**Gallus gallus NQO1 – NAD(P)H dehydrogenase [quinone] 1**

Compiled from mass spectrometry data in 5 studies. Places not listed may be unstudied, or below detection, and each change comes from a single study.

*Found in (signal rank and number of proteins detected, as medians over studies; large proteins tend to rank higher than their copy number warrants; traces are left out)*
- DT40 cells	rank 190 of 5100 (2 studies, 170 to 220)
- liver	rank 250 of 3300 (2 studies, 180 to 320)
- embryonic fibroblasts	rank 1100 of 2300 (1 study)

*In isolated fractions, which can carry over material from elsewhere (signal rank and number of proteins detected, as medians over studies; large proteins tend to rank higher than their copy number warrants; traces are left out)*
- DT40 cells, chromatin	rank 400 of 4200 (1 study)